## Homo sapiens GPI-anchor transamidase component PIGU (PIGU) (entries 1 to 195 of 391)

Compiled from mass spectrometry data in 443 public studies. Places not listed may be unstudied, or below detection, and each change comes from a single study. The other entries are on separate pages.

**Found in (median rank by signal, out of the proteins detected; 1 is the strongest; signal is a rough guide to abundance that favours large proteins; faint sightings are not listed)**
- NCI-H660 cells — #1300 of 9500 (1 study)
- jejunal enteroids — #1300 of 6700 (1 study)
- temporal artery — #1200 of 4200 (1 study)
- MFM223 and MDA-MB-231 cells — #1600 of 6900 (1 study)
- differentiated neural progenitor cells — #1500 of 5900 (1 study)
- bile duct — #1300 of 4600 (1 study)
- OVSAHO cells — #1500 of 5000 (1 study)
- SK-BR-3 cells — #1200 of 3200 (1 study)
- patient-derived tumoroids — #1800 of 6600 (1 study)
- KURAMOCHI cells — #1700 of 5100 (1 study)
- OV231 cells — #2000 of 7200 (1 study)
- KM12 cells — #2000 of 6700 (1 study)
- Huh7 cells (Homo sapiens with Dengue virus) — #1000 of 1800 (1 study)
- iPSC-derived dopaminergic neurons — #2300 of 8800 (1 study)
- germinal vesicle oocytes — #2000 of 6000 (1 study)
- KYSE-270 cells — #2300 of 8300 (1 study)
- 22Rv1 cells — #2000 of 6300 (2 studies, 1900 to 2200)
- granulosa cells — #1800 of 4600 (3 studies, 1700 to 2100)
- SF188 cells — #1400 of 2800 (1 study)
- SW1463 cells — #2400 of 8600 (1 study)
- cultured cancer cells — #2400 of 8300 (1 study)
- PeTa cells — #1600 of 3700 (1 study)
- iPSC-derived neurons — #2300 of 7500 (4 studies, 1200 to 3500)
- RT-112 cells — #1400 of 2600 (1 study)
- iPSC-derived cardiomyocytes — #2300 of 6500 (3 studies, 1900 to 5100)
- PC-3 cells — #2000 of 5200 (7 studies, 1200 to 3700)
- KM12SM cells — #2300 of 6700 (1 study)
- TT cells — #2500 of 8100 (1 study)
- heart left ventricle — #2100 of 5500 (1 study)
- SU.86.86 cells — #2500 of 7900 (1 study)
- H441 cells — #2500 of 7700 (2 studies, 2100 to 3000)
- KM12C cells — #2400 of 6800 (1 study)
- iPSC-derived endothelial cells — #2400 of 6700 (1 study)
- N/TERT-1 keratinocytes — #2400 of 6900 (1 study)
- WaGa cells (Homo sapiens with Merkel cell polyomavirus) — #1900 of 4200 (1 study)
- AMO-1 cells — #2100 of 5300 (1 study)
- Calu-3 cells — #2500 of 7400 (2 studies)
- iPSC-derived cardiomyocyte differentiation culture — #2000 of 4400 (1 study)
- A549 cells (Homo sapiens with Human adenovirus C serotype 5) — #2300 of 5600 (1 study)
- HepAD38 cells — #2000 of 4400 (1 study)
- IMR-90 cells — #2600 of 7500 (1 study)
- T47D cells — #2400 of 6400 (2 studies, 1400 to 3400)
- urothelial tumor cells — #1900 of 3700 (1 study)
- A375R cells — #2300 of 5600 (1 study)
- HepG2 cells — #2500 of 6700 (15 studies, middle half 1700 to 3300)
- jejunal mucosa — #2500 of 6400 (1 study)
- CD8+ CAR-T cells — #2500 of 6400 (1 study)
- AML blasts — #2400 of 5800 (2 studies, 1900 to 2900)
- Calu-3 cells (Homo sapiens with Severe acute respiratory syndrome coronavirus 2) — #2700 of 7400 (4 studies, 1600 to 4700)
- cerebral organoids — #2600 of 6800 (5 studies, 1500 to 4900)
- LS174T cells — #2500 of 6000 (1 study)
- Huh-7 Lunet cells — #1700 of 2700 (1 study)
- organotypic epidermis — #2600 of 6700 (1 study)
- low-density neutrophils — #1800 of 3100 (1 study)
- HEK293T cells (Homo sapiens with Severe acute respiratory syndrome coronavirus 2) — #2400 of 5200 (1 study)
- fibroblasts — #2300 of 4700 (3 studies, 1900 to 2500)
- HEK293A cells — #2200 of 4400 (1 study)
- H460 cells — #2700 of 6500 (1 study)
- SW480 cells — #2900 of 7700 (4 studies, 2000 to 3600)
- IGROV1 cells — #2400 of 5200 (1 study)
- Caco-2 cells — #2300 of 4900 (4 studies, 2200 to 3000)
- VM-Cub-1 cells — #1700 of 2400 (1 study)
- Huh7 cells (Homo sapiens with Severe acute respiratory syndrome coronavirus 2) — #3000 of 7600 (1 study)
- HT-29 cells — #2900 of 7500 (5 studies, 870 to 4600)
- T-REx-293 cells — #3200 of 8900 (1 study)
- iPSC-derived midbrain progenitor cells — #2800 of 6700 (1 study)
- JHOC-5 cells — #2800 of 6900 (2 studies, 2600 to 3100)
- skeletal muscle — #2300 of 4700 (3 studies, 2200 to 2600)
- DU145 cells — #2700 of 6200 (2 studies, 2200 to 3200)
- A375 cells — #2900 of 7000 (6 studies, 2200 to 4900)
- THP-1 macrophages — #2600 of 5600 (2 studies, 2300 to 2800)
- Caco-2 cells (Homo sapiens with Severe acute respiratory syndrome coronavirus 2) — #2700 of 5900 (2 studies, 2300 to 3100)
- cortical organoids — #2400 of 4800 (1 study)
- LNCaP cells — #2800 of 6300 (4 studies, 1800 to 3100)
- BE(2)-C cells — #3000 of 7400 (1 study)
- MKL-1 cells (Homo sapiens with Merkel cell polyomavirus) — #2200 of 3900 (1 study)
- SeAx cells — #2100 of 3500 (1 study)
- coronary artery endothelial cells — #2400 of 4800 (1 study)
- induced pluripotent stem cells — #3100 of 7700 (10 studies, middle half 2000 to 3900)
- OVCAR-3 cells — #3300 of 8700 (2 studies, 2100 to 4400)
- A673 cells — #2700 of 5900 (2 studies, 2400 to 3000)
- jejunal enterocytes — #2800 of 6200 (1 study)
- U2OS cells — #3000 of 7100 (6 studies, 2200 to 4900)
- SK-OV-3 cells — #2500 of 4900 (1 study)
- OE33 cells — #2600 of 5500 (1 study)
- PSN1 cells — #3400 of 8900 (1 study)
- HT-1080 cells — #3300 of 8500 (2 studies, 2600 to 4000)
- A431 cells — #3200 of 7900 (3 studies, 2300 to 5000)
- MDA-MB-231 cells — #2900 of 6600 (9 studies, middle half 2700 to 4300)
- Tig120 fibroblasts — #2100 of 3500 (1 study)
- HEK293T cells — #3100 of 7100 (14 studies, middle half 2300 to 4200)
- MOLT-4 cells — #2800 of 6100 (1 study)
- AC16 cells — #2900 of 6500 (2 studies, 1800 to 4100)
- SaOS-2 cells — #3100 of 7000 (1 study)
- CaOV3 cells — #2600 of 5000 (1 study)
- SW620 cells — #3000 of 6700 (2 studies, 2900 to 3100)
- HCT-15 cells — #2700 of 5400 (1 study)
- CD4+ CAR-T cells — #2600 of 5100 (1 study)
- liver metastasis — #3100 of 7000 (1 study)
- neural stem cells — #3400 of 8400 (2 studies, 2200 to 4600)
- iPSC-derived midbrain dopaminergic neurons — #3100 of 6800 (2 studies, 3000 to 3200)
- HSMM-C3 cells — #2400 of 4100 (1 study)
- LGG275 astrocytoma cells — #2700 of 5300 (1 study)
- medulloblastoma — #3200 of 7200 (1 study)
- urothelial tumoroids — #2300 of 3800 (1 study)
- RD cells — #3300 of 7700 (2 studies, 3100 to 3600)
- COR-L24 cells — #3500 of 8500 (1 study)
- cultured adipocytes — #3000 of 6000 (1 study)
- peripheral blood AML blasts — #2800 of 5500 (1 study)
- brain microvascular endothelial cells — #3100 of 6300 (2 studies, 2800 to 3300)
- Panc 10.05 cells — #2800 of 5500 (1 study)
- NIH:OVCAR-3 cells — #2700 of 4900 (1 study)
- A2780 cells — #3100 of 6300 (2 studies, 2800 to 3400)
- ES-2 cells — #2700 of 4800 (1 study)
- MV4-11 cells — #3300 of 7000 (4 studies, 2800 to 4100)
- cervical squamous cell carcinoma cells — #3100 of 6300 (1 study)
- iPSC-derived macrophages — #3200 of 6400 (2 studies, 2500 to 3800)
- skeletal muscle myotubes — #2400 of 3600 (1 study)
- kidney organoids — #2600 of 4200 (1 study)
- HUVEC-CS cells — #3100 of 5900 (1 study)
- mesenchymal stem cells — #2800 of 4800 (2 studies, 1300 to 4200)
- RH36 cells — #2600 of 4300 (1 study)
- iPSC-derived astrocytes (Homo sapiens with JC polyomavirus) — #3500 of 7600 (1 study)
- HL-60 cells — #3000 of 5500 (2 studies)
- glioma stem cells — #3700 of 8500 (2 studies, 2700 to 4800)
- peripheral blood leukemia cells — #3000 of 5600 (3 studies, 2200 to 3100)
- prostate cancer cells — #3700 of 8400 (2 studies, 2800 to 4700)
- dermal microvascular endothelial cells — #3300 of 6700 (2 studies, 3000 to 3600)
- PEO1 cells — #3200 of 6300 (1 study)
- A549 cells (Homo sapiens with Influenza B virus) — #3000 of 5300 (1 study)
- occipital artery — #2700 of 4200 (1 study)
- RCC4 cells — #3300 of 6300 (1 study)
- monocyte-derived macrophages — #3200 of 5800 (2 studies, 2900 to 3400)
- CD4+ T cells — #3700 of 7700 (2 studies, 3000 to 4300)
- gastric cancer cell lines — #3600 of 7500 (1 study)
- induced neurons — #3900 of 8700 (2 studies, 2900 to 4900)
- colorectal cancer organoids — #3300 of 6400 (1 study)
- bronchial epithelial cells — #2600 of 3700 (1 study)
- Huh7 cells — #3600 of 7400 (9 studies, middle half 2900 to 4300)
- 2-cell embryo — #3300 of 6100 (1 study)
- dermal fibroblasts — #3300 of 6100 (4 studies, 2400 to 3900)
- EGI-1 cells — #3200 of 5800 (1 study)
- placenta barrier model — #3500 of 7000 (1 study)
- lentoid bodies — #3900 of 8700 (1 study)
- MRC-5 cells (Homo sapiens with Simian adenovirus Y25 with Severe acute respiratory syndrome coronavirus 2) — #3300 of 5900 (1 study)
- 293T cells — #3700 of 7600 (1 study)
- sperm — #3000 of 5000 (3 studies, 2200 to 3100)
- SNU-387 cells — #3400 of 6300 (2 studies, 2800 to 4000)
- OCI-AML3 cells — #2700 of 4100 (1 study)
- iPSC-derived neural cells — #3900 of 8300 (1 study)
- intestinal organoid monolayers (Homo sapiens with microbial community) — #3400 of 6300 (1 study)
- SK-N-BE(2)-C cells — #2900 of 4700 (1 study)
- BT-549 cells — #3600 of 7000 (1 study)
- osteoblasts — #3600 of 7100 (1 study)
- enteroids — #3400 of 6300 (1 study)
- CD34+ bone marrow cells — #2800 of 4100 (1 study)
- 293T cells (Homo sapiens with Severe acute respiratory syndrome coronavirus 2) — #3800 of 7600 (1 study)
- pancreatic duct-like organoids — #2700 of 3900 (1 study)
- myotubes — #3000 of 4800 (1 study)
- cardiac organoids — #2700 of 3900 (1 study)
- HMC3 cells — #3900 of 8100 (2 studies, 2900 to 4900)
- leukemic stem/progenitor cells — #3900 of 7800 (1 study)
- hepatic stellate cells — #3500 of 6400 (1 study)
- acute myeloid leukemia cells — #2900 of 4300 (1 study)
- A549 cells — #3800 of 7300 (11 studies, middle half 3100 to 4400)
- NCI-H2030 cells — #3300 of 5600 (2 studies, 3000 to 3600)
- Panc-1 cells — #3800 of 7500 (4 studies, 2400 to 5000)
- bone marrow mesenchymal stromal cells — #3100 of 4800 (2 studies, 2200 to 3900)
- intestinal epithelial cell monolayers — #3300 of 5500 (1 study)
- AML cells — #3300 of 5400 (2 studies, 2400 to 4100)
- KM12L4a cells — #3400 of 5600 (1 study)
- MRC-5 cells — #3400 of 5900 (1 study)
- pluripotent stem cells — #3400 of 5600 (1 study)
- pancreatic stellate cells — #2900 of 4200 (1 study)
- blood neutrophils — #3000 of 4300 (3 studies, 2100 to 3000)
- breast — #3900 of 7300 (1 study)
- DLD-1 cells — #4400 of 9300 (2 studies, 3400 to 5400)
- HEK293 cells — #3800 of 7200 (17 studies, middle half 3000 to 4500)
- OV81.2 cells — #3900 of 7200 (1 study)
- mesangial cells — #3800 of 6800 (1 study)
- HAP1 cells — #3900 of 7200 (8 studies, middle half 3700 to 4000)
- A549-ACE2 cells — #3700 of 6300 (1 study)
- LS1034 cells — #4100 of 7900 (1 study)
- Hep3B2.1-7 cells — #3800 of 6600 (1 study)
- SNU-C5 cells (Homo sapiens with Escherichia coli) — #4400 of 9100 (1 study)
- THP-1 cells — #3600 of 6000 (5 studies, 1400 to 4000)
- SW1990 cells — #3900 of 7000 (1 study)
- SK-MEL-2 cells — #3800 of 6600 (1 study)
- SNU-C5 cells — #4200 of 8000 (1 study)
- A549-ACE2 cells (Homo sapiens with Severe acute respiratory syndrome coronavirus 2) — #3700 of 6300 (1 study)
- osteosarcoma cells — #4000 of 7100 (1 study)
- HUVEC — #4200 of 7700 (2 studies, 3100 to 5200)
- skin — #3300 of 4700 (1 study)
- SH-SY5Y cells — #4200 of 8000 (8 studies, middle half 3700 to 4800)
- mammary xenograft tumor (Homo sapiens with Mus musculus) — #4300 of 8100 (1 study)